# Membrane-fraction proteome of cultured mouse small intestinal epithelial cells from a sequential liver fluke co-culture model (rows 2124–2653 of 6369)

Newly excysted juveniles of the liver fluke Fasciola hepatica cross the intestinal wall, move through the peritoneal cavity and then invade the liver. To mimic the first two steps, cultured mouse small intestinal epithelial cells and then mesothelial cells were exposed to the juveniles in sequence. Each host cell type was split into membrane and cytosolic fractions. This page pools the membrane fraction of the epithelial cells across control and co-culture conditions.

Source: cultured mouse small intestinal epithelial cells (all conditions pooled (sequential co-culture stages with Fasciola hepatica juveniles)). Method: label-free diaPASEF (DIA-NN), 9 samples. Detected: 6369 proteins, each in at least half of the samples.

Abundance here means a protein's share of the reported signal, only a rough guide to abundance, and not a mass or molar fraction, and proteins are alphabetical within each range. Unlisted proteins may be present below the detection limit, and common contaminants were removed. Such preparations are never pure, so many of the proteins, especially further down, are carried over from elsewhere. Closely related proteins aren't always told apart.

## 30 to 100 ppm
  Aacs Acetoacetyl-CoA synthetase
  Abhd1 Protein ABHD1
  Abhd12 Lysophosphatidylserine lipase ABHD12
  Abhd16a Phosphatidylserine lipase ABHD16A
  Abhd4 (Lyso)-N-acylphosphatidylethanolamine lipase
  Acad12 Acyl-Coenzyme A dehydrogenase family, member 12
  Acot5 Acyl-coenzyme A thioesterase 5
  Acot8 Acyl-coenzyme A thioesterase 8
  Acsl3 Fatty acid CoA ligase Acsl3
  Actr1b Beta-centractin
  Adcy4 Adenylate cyclase type 4
  Add2 Beta-adducin
  Adrm1 Proteasomal ubiquitin receptor ADRM1
  Adss2 Adenylosuccinate synthetase isozyme 2
  Afg2a ATPase family gene 2 protein homolog A
  Aga N(4)-(beta-N-acetylglucosaminyl)-L-asparaginase
  Ahsa1 Activator of 90 kDa heat shock protein ATPase homolog 1
  Akap8 A-kinase anchor protein 8
  Aldh7a1 Alpha-aminoadipic semialdehyde dehydrogenase
  Alg10b Dol-P-Glc:Glc(2)Man(9)GlcNAc(2)-PP-Dol alpha-1,2-glucosyltransferase
  Anapc2 Anaphase-promoting complex subunit 2
  Antkmt Adenine nucleotide translocase lysine N-methyltransferase
  Anxa4 Annexin A4
  Ap1s1 AP-1 complex subunit sigma-1A
  Ap3b1 AP-3 complex subunit beta-1
  Apex1 DNA repair nuclease/redox regulator APEX1
  Aplp2 Amyloid beta precursor like protein 2
  App Amyloid-beta precursor protein
  Aprt Adenine phosphoribosyltransferase
  Aqp1 Aquaporin-1
  Arfgap1 ADP-ribosylation factor GTPase-activating protein 1
  Arhgef15 Rho guanine nucleotide exchange factor 15
  Arhgef7 Rho guanine nucleotide exchange factor 7
  Arl2 ADP-ribosylation factor-like protein 2
  Armc8 Armadillo repeat-containing protein 8
  Ass1 Argininosuccinate synthase
  Atic Bifunctional purine biosynthesis protein ATIC
  Atp11b Phospholipid-transporting ATPase IF
  Atxn10 Ataxin-10
  B3glct Beta-1,3-glucosyltransferase
  B4galt1 Beta-1,4-galactosyltransferase 1
  B4galt5 Beta-1,4-galactosyltransferase 5
  Bad Bcl2-associated agonist of cell death
  Baiap2 BAR/IMD domain-containing adapter protein 2
  Bcap29 B-cell receptor-associated protein 29
  Bet1l BET1-like protein
  Bin1 Myc box-dependent-interacting protein 1
  Borcs5 BLOC-1-related complex subunit 5
  Cab39 Calcium-binding protein 39
  Cacybp Calcyclin-binding protein
  Cap1 Adenylyl cyclase-associated protein 1
  Capg Macrophage-capping protein
  Capn5 Calpain-5
  Cbx6 Chromobox protein homolog 6
  Ccdc90b Coiled-coil domain-containing protein 90B, mitochondrial
  Ccny Cyclin-Y
  Ccz1 Vacuolar fusion protein CCZ1 homolog
  Cd14 Monocyte differentiation antigen CD14
  Cd2bp2 CD2 antigen cytoplasmic tail-binding protein 2
  Cdc23 Cell division cycle protein 23 homolog
  Cdc73 Parafibromin
  Cdh2 Cadherin-2
  Cdk4 Cyclin-dependent kinase 4
  Cdr2l Cerebellar degeneration-related protein 2-like
  Cdv3 Protein CDV3
  Ceacam1 Cell adhesion molecule CEACAM1
  Cebpz CCAAT/enhancer-binding protein zeta
  Cebpzos Protein CEBPZOS
  Chchd1 Small ribosomal subunit protein mS37
  Chmp2a Charged multivesicular body protein 2a
  Chmp3 Charged multivesicular body protein 3
  Chmp4b Charged multivesicular body protein 4b
  Chst14 Carbohydrate sulfotransferase 14
  Clcc1 Chloride channel CLIC-like protein 1
  Clip1 CAP-Gly domain-containing linker protein 1
  Clpb Mitochondrial disaggregase
  Clptm1l Lipid scramblase CLPTM1L
  Cmpk1 UMP-CMP kinase
  Cndp2 Cytosolic non-specific dipeptidase
  Col4a1 Collagen alpha-1(IV) chain
  Copg2 Coatomer subunit gamma-2
  Cops2 COP9 signalosome complex subunit 2
  Cops3 COP9 signalosome complex subunit 3
  Cops4 COP9 signalosome complex subunit 4
  Cops5 COP9 signalosome complex subunit 5
  Cops6 COP9 signalosome complex subunit 6
  Cops7a COP9 signalosome complex subunit 7a
  Coq4 Ubiquinone biosynthesis protein COQ4 homolog, mitochondrial
  Coq8b Atypical kinase COQ8B, mitochondrial
  Cox17 Cytochrome c oxidase copper chaperone
  Cox18 Cytochrome c oxidase assembly protein COX18, mitochondrial
  Cpsf7 Cleavage and polyadenylation specificity factor subunit 7
  Creg1 Protein CREG1
  Crot Peroxisomal carnitine O-octanoyltransferase
  Cstf1 Cleavage stimulation factor subunit 1
  Cstf2t Cleavage stimulation factor subunit 2 tau variant
  Cstf3 Cleavage stimulation factor subunit 3
  Ctc1 CST complex subunit CTC1
  Ctr9 RNA polymerase-associated protein CTR9 homolog
  Ctsh Pro-cathepsin H
  Cul3 Cullin-3
  Cux1 Homeobox protein cut-like 1
  Cyfip1 Cytoplasmic FMR1-interacting protein 1
  D17h6s53e Uncharacterized protein C6orf47 homolog
  Daam1 Disheveled-associated activator of morphogenesis 1
  Dbi Acyl-CoA-binding protein
  Ddx19a ATP-dependent RNA helicase DDX19A
  Ddx41 Probable ATP-dependent RNA helicase DDX41
  Ddx50 ATP-dependent RNA helicase DDX50
  Dennd4c DENN domain-containing protein 4C
  Dhcr7 7-dehydrocholesterol reductase
  Dhrs7b Dehydrogenase/reductase SDR family member 7B
  Diablo Diablo IAP-binding mitochondrial protein
  Dmac2l ATP synthase subunit s, mitochondrial
  Dnajc1 DnaJ homolog subfamily C member 1
  Dnajc19 Mitochondrial import inner membrane translocase subunit TIM14
  Dnmt1 DNA (cytosine-5)-methyltransferase 1
  Dnpep Aspartyl aminopeptidase
  Dock6 Dedicator of cytokinesis protein 6
  Dpagt1 UDP-N-acetylglucosamine--dolichyl-phosphate N-acetylglucosaminephosphotransferase
  Drg1 Developmentally-regulated GTP-binding protein 1
  Dsp Desmoplakin
  Dync1i2 Cytoplasmic dynein 1 intermediate chain 2
  Dynll1 Dynein light chain 1, cytoplasmic
  Echdc1 Ethylmalonyl-CoA decarboxylase
  Ecpas Proteasome adapter and scaffold protein ECM29
  Ednrb Endothelin receptor type B
  Eea1 Early endosome antigen 1
  Eif2a Eukaryotic translation initiation factor 2A
  Eif4g3 Eukaryotic translation initiation factor 4 gamma 3
  Elac2 Zinc phosphodiesterase ELAC protein 2
  Elmo2 Engulfment and cell motility protein 2
  Enah Protein enabled homolog
  Enpp5 Ectonucleotide pyrophosphatase/phosphodiesterase family member 5
  Ephb3/Ephb4 Ephrin type-B receptor 3
  Erc1 ELKS/Rab6-interacting/CAST family member 1
  Exoc4 Exocyst complex component 4
  Exosc10 Exosome complex component 10
  Exosc6 Exosome complex component MTR3
  Exosc9 Exosome complex component RRP45
  Fam20b Glycosaminoglycan xylosylkinase
  Fam210a Protein FAM210A
  Fam3a Protein FAM3A
  Fam91a1 Protein FAM91A1
  Fam98b Protein FAM98B
  Farp1 FERM, ARHGEF and pleckstrin domain-containing protein 1
  Fbln5 Fibulin-5
  Fbxl20 F-box/LRR-repeat protein 20
  Fdps Farnesyl pyrophosphate synthase
  Flii Protein flightless-1 homolog
  Flrt3 Leucine-rich repeat transmembrane protein FLRT3
  Fmr1 Fragile X messenger ribonucleoprotein 1
  Fnbp4 Formin-binding protein 4
  Fndc3b Fibronectin type III domain-containing protein 3B
  Fst Follistatin
  Fundc2 FUN14 domain-containing protein 2
  Fxn Frataxin, mitochondrial
  Gak Cyclin-G-associated kinase
  Galk1 Galactokinase
  Galns N-acetylgalactosamine-6-sulfatase
  Galnt7 N-acetylgalactosaminyltransferase 7
  Gapvd1 GTPase-activating protein and VPS9 domain-containing protein 1
  Gcc2 GRIP and coiled-coil domain-containing protein 2
  Gde1 Glycerophosphodiester phosphodiesterase 1
  Gdi1 Rab GDP dissociation inhibitor alpha
  Gimap5 GTPase IMAP family member 5
  Git1 ARF GTPase-activating protein GIT1
  Gla Alpha-galactosidase A
  Glo1 Lactoylglutathione lyase
  Glrx3 Glutaredoxin-3
  Glyr1 Cytokine-like nuclear factor N-PAC
  Gm55359 Predicted gene, 55359
  Gnb4 Guanine nucleotide-binding protein subunit beta-4
  Gng11 Guanine nucleotide-binding protein G(I)/G(S)/G(O) subunit gamma-11
  Gnl2 Nucleolar GTP-binding protein 2
  Gnl3 Guanine nucleotide-binding protein-like 3
  Golt1b Vesicle transport protein GOT1B
  Gopc Golgi-associated PDZ and coiled-coil motif-containing protein
  Gpaa1 GPI-anchor transamidase component GPAA1
  Grb2 Growth factor receptor-bound protein 2
  Grpel2 GrpE protein homolog 2, mitochondrial
  Grwd1 Glutamate-rich WD repeat-containing protein 1
  Gsk3b Glycogen synthase kinase-3 beta
  Gspt1 Eukaryotic peptide chain release factor GTP-binding subunit ERF3A
  Gtpbp10 GTP-binding protein 10
  Gtpbp3 5-taurinomethyluridine-[tRNA] synthase subunit GTPB3, mitochondrial
  Gtpbp6 Putative GTP-binding protein 6
  Hars2 Histidine--tRNA ligase, mitochondrial
  Hddc2 5'-deoxynucleotidase HDDC2
  Hdhd5 Haloacid dehalogenase-like hydrolase domain-containing 5
  Heatr1 HEAT repeat-containing protein 1
  Hexb Beta-hexosaminidase subunit beta
  Hgsnat Heparan-alpha-glucosaminide N-acetyltransferase
  Hid1 Protein HID1
  Hint3 Adenosine 5'-monophosphoramidase HINT3
  Hook3 Protein Hook homolog 3
  Hsd17b7 3-keto-steroid reductase/17-beta-hydroxysteroid dehydrogenase 7
  Hsdl2 Hydroxysteroid dehydrogenase-like protein 2
  Hyal2 Hyaluronidase-2
  Icam1 Intercellular adhesion molecule 1
  Igf2bp3 Insulin-like growth factor 2 mRNA-binding protein 3
  Ik Protein Red
  Ikbip Inhibitor of nuclear factor kappa-B kinase-interacting protein
  Il1rap Interleukin-1 receptor accessory protein
  Il33 Interleukin-33
  Ilk Scaffold protein ILK
  Inpp5d Phosphatidylinositol 3,4,5-trisphosphate 5-phosphatase 1
  Ints2 Integrator complex subunit 2
  Ints3 Integrator complex subunit 3
  Ints4 Integrator complex subunit 4
  Ints9 Integrator complex subunit 9
  Ipo4 Importin-4
  Ist1 IST1 homolog
  Itpr1 Inositol 1,4,5-trisphosphate-gated calcium channel ITPR1
  Itprid2 Protein ITPRID2
  Itprip Inositol 1,4,5-trisphosphate receptor-interacting protein
  Itsn2 Intersectin-2
  Jcad Junctional cadherin 5-associated protein
  Kdm2a Lysine-specific demethylase 2A
  Kiaa2013 Uncharacterized protein KIAA2013
  Kif21a Kinesin-like protein KIF21A
  Kirrel1 Kin of IRRE-like protein 1
  Klc1 Kinesin light chain 1
  Klc2 Kinesin light chain 2
  Kpna6 Importin subunit alpha-7
  Kras GTPase KRas
  Lactb2 Endoribonuclease LACTB2
  Larp1 La-related protein 1
  Larp7 La-related protein 7
  Lclat1 Lysocardiolipin acyltransferase 1
  Ldhb L-lactate dehydrogenase B chain
  Lgals3 Galectin-3
  Lias Lipoyl synthase, mitochondrial
  Lims1 LIM and senescent cell antigen-like-containing domain protein 1
  Lman2l VIP36-like protein
  Lmo7 LIM domain only 7
  Lpp Lipoma-preferred partner homolog
  Lrp8 Low-density lipoprotein receptor-related protein 8
  Luc7l Putative RNA-binding protein Luc7-like 1
  Luc7l3 Luc7-like protein 3
  Ly96 Lymphocyte antigen 96
  Lyar Cell growth-regulating nucleolar protein
  Lyn Tyrosine-protein kinase Lyn
  Lyplal1 Lysophospholipase-like protein 1
  Macroh2a2/Macroh2a1 Core histone macro-H2A.2
  Mad1l1 Mitotic spindle assembly checkpoint protein MAD1
  Mad2l1 Mitotic spindle assembly checkpoint protein MAD2A
  Man1b1 Endoplasmic reticulum mannosyl-oligosaccharide 1,2-alpha-mannosidase
  Map1s Microtubule-associated protein 1S
  Map4 Microtubule-associated protein 4
  Map4k4 Mitogen-activated protein kinase kinase kinase kinase 4
  Mapk14 Mitogen-activated protein kinase 14
  Mark2 Serine/threonine-protein kinase MARK2
  Mars1 Methionine--tRNA ligase, cytoplasmic
  Mau2 MAU2 chromatid cohesion factor homolog
  Mcat Malonyl-CoA-acyl carrier protein transacylase, mitochondrial
  Mcm4 DNA replication licensing factor MCM4
  Med15 Mediator of RNA polymerase II transcription subunit 15
  Mfsd1 Lysosomal dipeptide transporter MFSD1
  Mfsd5 Molybdate-anion transporter
  Mgat5 Alpha-1,6-mannosylglycoprotein 6-beta-N-acetylglucosaminyltransferase A
  Micos13 MICOS complex subunit MIC13
  Mob1b/Mob1a MOB kinase activator 1B
  Mob2 MOB kinase activator 2
  Mov10 Putative helicase MOV-10
  Mrpl32 Large ribosomal subunit protein bL32m
  Mrpl48 Large ribosomal subunit protein mL48
  Mrpl49 Large ribosomal subunit protein mL49
  Mrpl57 Large ribosomal subunit protein mL63
  Mrps12 Small ribosomal subunit protein uS12m
  Mrps18c Small ribosomal subunit protein bS18m
  Mrps31 Small ribosomal subunit protein mS31
  Mrps33 Small ribosomal subunit protein mS33
  Msh2 DNA mismatch repair protein Msh2
  Mtatp6 ATP synthase F(0) complex subunit a
  Mtpap Poly(A) RNA polymerase, mitochondrial
  Mtx2 Metaxin-2
  Myg1 MYG1 exonuclease
  Myh10 Myosin-10
  Mylk Myosin light chain kinase, smooth muscle
  Naa50 N-alpha-acetyltransferase 50
  Nampt Nicotinamide phosphoribosyltransferase
  Nbas Neuroblastoma amplified sequence
  Ncapd2 Condensin complex subunit 1
  Ncbp2 Nuclear cap-binding protein subunit 2
  Ncbp2as2 Ncbp2 antisense 2 (head to head)
  Ndufa11 NADH dehydrogenase [ubiquinone] 1 alpha subcomplex subunit 11
  Ndufa2 NADH dehydrogenase [ubiquinone] 1 alpha subcomplex subunit 2
  Ndufaf1 Complex I intermediate-associated protein 30, mitochondrial
  Ndufaf6 NADH dehydrogenase (ubiquinone) complex I, assembly factor 6
  Ndufb9 NADH dehydrogenase [ubiquinone] 1 beta subcomplex subunit 9
  Ndufc2 NADH dehydrogenase [ubiquinone] 1 subunit C2
  Nelfcd Negative elongation factor D
  Nemp1 Nuclear envelope integral membrane protein 1
  Neu3 Sialidase-3
  Nhlrc3 NHL repeat-containing protein 3
  Nit2 Omega-amidase NIT2
  Nle1 Notchless protein homolog 1
  Nmt1 Glycylpeptide N-tetradecanoyltransferase 1
  Nol4l Nucleolar protein 4-like
  Nop14 Nucleolar protein 14
  Nop16 Nucleolar protein 16
  Nrk Nik-related protein kinase
  Nsun2 RNA cytosine C(5)-methyltransferase NSUN2
  Nudc Nuclear migration protein nudC
  Nudt2 Bis(5'-nucleosyl)-tetraphosphatase [asymmetrical]
  Nudt7 Peroxisomal coenzyme A diphosphatase NUDT7
  Nudt8 Mitochondrial coenzyme A diphosphatase NUDT8
  Numb Protein numb homolog
  Nup88 Nuclear pore complex protein Nup88
  Nvl Nuclear valosin-containing protein-like
  Nxf1 Nuclear RNA export factor 1
  Ormdl2 ORM1-like protein 2
  Os9 Protein OS-9
  Otub1 Ubiquitin thioesterase OTUB1
  Paf1 RNA polymerase II-associated factor 1 homolog
  Pafah1b2 Platelet-activating factor acetylhydrolase IB subunit alpha2
  Pak1ip1 p21-activated protein kinase-interacting protein 1
  Pald1 Paladin
  Pcdh1 Protocadherin 1
  Pcid2 PCI domain-containing protein 2
  Pck1 Phosphoenolpyruvate carboxykinase, cytosolic [GTP]
  Pcnp PEST proteolytic signal-containing nuclear protein
  Pdap1 28 kDa heat- and acid-stable phosphoprotein
  Pde2a cGMP-dependent 3',5'-cyclic phosphodiesterase
  Pds5a Sister chromatid cohesion protein PDS5 homolog A
  Pds5b Sister chromatid cohesion protein PDS5 homolog B
  Pex14 Peroxisomal membrane protein PEX14
  Pfdn6 Prefoldin subunit 6
  Phldb2 Pleckstrin homology-like domain family B member 2
  Piezo1 Piezo-type mechanosensitive ion channel component 1
  Pigu GPI-anchor transamidase component PIGU
  Pip4p1 Type 1 phosphatidylinositol 4,5-bisphosphate 4-phosphatase
  Plau Urokinase-type plasminogen activator
  Plet1 Placenta-expressed transcript 1 protein
  Plpp1 Phospholipid phosphatase 1
  Plrg1 Pleiotropic regulator 1
  Plxnd1 Plexin-D1
  Pnpla6 Patatin-like phospholipase domain-containing protein 6
  Poldip3 Polymerase delta-interacting protein 3
  Polr2a DNA-directed RNA polymerase II subunit RPB1
  Polr2b DNA-directed RNA polymerase II subunit RPB2
  Polr2e DNA-directed RNA polymerases I, II, and III subunit RPABC1
  Pop1 Processing of 1, ribonuclease P/MRP family, (S. cerevisiae)
  Ppa1 Inorganic pyrophosphatase
  Ppif Peptidyl-prolyl cis-trans isomerase F, mitochondrial
  Ppox Protoporphyrinogen oxidase
  Ppp2r1b Serine/threonine-protein phosphatase 2A 65 kDa regulatory subunit A beta isoform
  Pptc7 Protein phosphatase PTC7 homolog
  Pqbp1 Polyglutamine-binding protein 1
  Prkaa1 5'-AMP-activated protein kinase catalytic subunit alpha-1
  Prkacb cAMP-dependent protein kinase catalytic subunit beta
  Prkd2 Serine/threonine-protein kinase D2
  Prp4k Serine/threonine-protein kinase PRP4 homolog
  Prps1l1 ribose-phosphate diphosphokinase
  Prxl2a Peroxiredoxin-like 2A
  Psip1 PC4 and SFRS1-interacting protein
  Psmd5 26S proteasome non-ATPase regulatory subunit 5
  Psmd9 26S proteasome non-ATPase regulatory subunit 9
  Psme1 Proteasome activator complex subunit 1
  Pspc1 Paraspeckle component 1
  Ptges2 Prostaglandin E synthase 2
  Ptpmt1 Phosphatidylglycerophosphatase and protein-tyrosine phosphatase 1
  Ptpra Receptor-type tyrosine-protein phosphatase alpha
  Ptprm Receptor-type tyrosine-protein phosphatase mu
  Pura Transcriptional activator protein Pur-alpha
  Pwp1 Periodic tryptophan protein 1 homolog
  Pwp2 Periodic tryptophan protein 2 homolog
  Rab24 Ras-related protein Rab-24
  Rab31 Ras-related protein Rab-31
  Rabep2 Rab GTPase-binding effector protein 2
  Rabl3 Rab-like protein 3
  Rae1 mRNA export factor
  Raet1b Retinoic acid early-inducible protein 1-beta
  Rai14 Ankycorbin
  Rap2a Ras-related protein Rap-2a
  Rbfox2 RNA binding protein fox-1 homolog 2
  Rbm15 RNA-binding protein 15
  Rbm26 RNA-binding protein 26
  Rbpms RNA-binding protein with multiple splicing
  Rbx1 E3 ubiquitin-protein ligase RBX1
  Rdh14 Retinol dehydrogenase 14
  Reck Reversion-inducing cysteine-rich protein with Kazal motifs
  Rfc4 Replication factor C subunit 4
  Rfc5 Replication factor C subunit 5
  Rgl2 Ral guanine nucleotide dissociation stimulator-like 2
  Rida 2-iminobutanoate/2-iminopropanoate deaminase
  Rmdn3 Regulator of microtubule dynamics protein 3
  Rnf213 E3 ubiquitin-protein ligase RNF213
  Rpl7l1 Large ribosomal subunit protein uL30-like 1
  Rpp30 Ribonuclease P protein subunit p30
  Rrp1 Ribosomal RNA processing protein 1 homolog A
  Rrp15 RRP15-like protein
  Sars1 Serine--tRNA ligase, cytoplasmic
  Scamp2 Secretory carrier-associated membrane protein 2
  Scarb1 Scavenger receptor class B member 1
  Sco1 Protein SCO1 homolog, mitochondrial
  Sco2 Protein SCO2 homolog, mitochondrial
  Sec14l1 SEC14-like protein 1
  Sec23a Protein transport protein Sec23A
  Sec23b Protein transport protein Sec23B
  Sec23ip SEC23-interacting protein
  Septin8 Septin-8
  Serhl Serine hydrolase-like protein
  Sf3b4 Splicing factor 3B subunit 4
  Sf3b5 Splicing factor 3B subunit 5
  Sft2d2 Vesicle transport protein SFT2B
  Sh3bgrl Adapter Sh3bgrl
  Sin3a Paired amphipathic helix protein Sin3a
  Slc11a2 Natural resistance-associated macrophage protein 2
  Slc15a4 Solute carrier family 15 member 4
  Slc25a51 Mitochondrial nicotinamide adenine dinucleotide transporter SLC25A51
  Slc27a4 Long-chain fatty acid transport protein 4
  Slc29a1 Equilibrative nucleoside transporter 1
  Slc30a9 Proton-coupled zinc antiporter SLC30A9, mitochondrial
  Slc33a1 Acetyl-coenzyme A transporter 1
  Slc35b1 Solute carrier family 35 member B1
  Slc38a10 Solute carrier family 38 member 10
  Slc39a11 Zinc transporter ZIP11
  Slc6a6 Sodium- and chloride-dependent taurine transporter
  Slmap Sarcolemmal membrane-associated protein
  Sltm SAFB-like transcription modulator
  Smarca1/Smarca5 SWI/SNF-related matrix-associated actin-dependent regulator of chromatin subfamily A member 1
  Smarca4 SWI/SNF-related matrix-associated actin-dependent regulator of chromatin subfamily A member 4
  Smarca5 SWI/SNF-related matrix-associated actin-dependent regulator of chromatin subfamily A member 5
  Smc1a Structural maintenance of chromosomes protein 1A
  Smc4 Structural maintenance of chromosomes protein 4
  Smpd4 Sphingomyelin phosphodiesterase 4
  Snapin SNARE-associated protein Snapin
  Snx8 Sorting nexin-8
  Spns1 Protein spinster homolog 1
  Sppl2a Signal peptide peptidase-like 2A
  Sri Sorcin
  Srp54 Signal recognition particle subunit SRP54
  Srp68 Signal recognition particle subunit SRP68
  Srsf11 Serine and arginine-rich splicing factor 11
  Stard3nl STARD3 N-terminal-like protein
  Stk24 Serine/threonine-protein kinase 24
  Stk3 Serine/threonine-protein kinase 3
  Strbp Spermatid perinuclear RNA-binding protein
  Strip1 Striatin-interacting protein 1
  Strn4 Striatin-4
  Stx17 Syntaxin-17
  Stx5 Syntaxin-5
  Stxbp3 Syntaxin-binding protein 3
  Sun2 SUN domain-containing protein 2
  Supv3l1 ATP-dependent RNA helicase SUPV3L1, mitochondrial
  Svil Supervillin
  Syne3 Nesprin-3
  Tamalin General receptor for phosphoinositides 1-associated scaffold protein
  Tbca Tubulin-specific chaperone A
  Tbl1x F-box-like/WD repeat-containing protein TBL1X
  Tcof1 Treacle protein
  Tex10 Testis-expressed protein 10
  Thnsl1 Threonine synthase-like 1
  Thsd1 Thrombospondin type-1 domain-containing protein 1
  Tial1 Nucleolysin TIAR
  Timm22 Mitochondrial import inner membrane translocase subunit Tim22
  Timm8b Mitochondrial import inner membrane translocase subunit Tim8 B
  Tmem106b Transmembrane protein 106B
  Tmem176a Transmembrane protein 176A
  Tmem176b Transmembrane protein 176B
  Tmem181a Transmembrane protein 181A
  Tmem184b Transmembrane protein 184B
  Tmem19 Transmembrane protein 19
  Tmem205 Transmembrane protein 205
  Tmem209 Transmembrane protein 209
  Tmem214 Transmembrane protein 214
  Tmem230 Transmembrane protein 230
  Tmem259 Membralin
  Tmem263 Transmembrane protein 263
  Tmem88 Transmembrane protein 88
  Tnc Tenascin
  Tnks1bp1 182 kDa tankyrase-1-binding protein
  Tnpo3 Transportin-3
  Tns1 Tensin-1
  Tom1l2 TOM1-like protein 2
  Tomm34 Mitochondrial import receptor subunit TOM34
  Tor1a Torsin-1A
  Tp53bp1 TP53-binding protein 1
  Trabd TraB domain-containing protein
  Trappc1 Trafficking protein particle complex subunit 1
  Trappc5 Trafficking protein particle complex subunit 5
  Trappc6b Trafficking protein particle complex subunit 6B
  Trappc8 Trafficking protein particle complex 8
  Trip11 Thyroid hormone receptor interactor 11
  Trip12 E3 ubiquitin-protein ligase TRIP12
  Tsg101 Tumor susceptibility gene 101 protein
  Tspan14 Tetraspanin-14
  Tspan31 Tetraspanin-31
  Tst Thiosulfate sulfurtransferase
  Ttc1 Tetratricopeptide repeat protein 1
  Tubb2a/Tubb2b Tubulin beta-2A chain
  Tvp23b Golgi apparatus membrane protein TVP23 homolog B
  Txndc9 Thioredoxin domain-containing protein 9
  Txnl4a Thioredoxin-like protein 4A
  Uba1y/Uba1 Ubiquitin-like modifier-activating enzyme 1 Y
  Ube2l3 Ubiquitin-conjugating enzyme E2 L3
  Ubqln2 Ubiquilin-2
  Ubr4 E3 ubiquitin-protein ligase UBR4
  Ubxn1 UBX domain-containing protein 1
  Ubxn2b UBX domain-containing protein 2B
  Ugdh UDP-glucose 6-dehydrogenase
  Ugt1a6 UDP-glucuronosyltransferase 1A6
  Uqcc1 Ubiquinol-cytochrome c reductase complex assembly factor 1
  Uqcc2 Ubiquinol-cytochrome c reductase complex assembly factor 2
  Usp10 Ubiquitin carboxyl-terminal hydrolase 10
  Usp5 Ubiquitin carboxyl-terminal hydrolase 5
  Usp9x Ubiquitin carboxyl-terminal hydrolase 9X
  Utp20 Small subunit processome component 20 homolog
  Utp4 U3 small nucleolar RNA-associated protein 4 homolog
  Uxs1 UDP-glucuronic acid decarboxylase 1
  Vps33a Vacuolar protein sorting-associated protein 33A
  Vps4b Vacuolar protein sorting-associated protein 4B
  Wdr3 WD repeat-containing protein 3
  Wdr33 pre-mRNA 3' end processing protein WDR33
  Wtap Pre-mRNA-splicing regulator WTAP
  Yars1 Tyrosine--tRNA ligase, cytoplasmic
  Yif1b Protein YIF1B
  Ykt6 Synaptobrevin homolog YKT6
  Ylpm1 YLP motif-containing protein 1
  Ythdc1 YTH domain-containing protein 1
  Zc3h13 Zinc finger CCCH domain-containing protein 13
  Zc3h18 Zinc finger CCCH domain-containing protein 18
  Zcchc3 Zinc finger CCHC domain-containing protein 3
  Zdhhc21 Palmitoyltransferase ZDHHC21
  Zdhhc6 Palmitoyltransferase ZDHHC6
  Zfr Zinc finger RNA-binding protein
  Znrd2 Protein ZNRD2
  Zyx Zyxin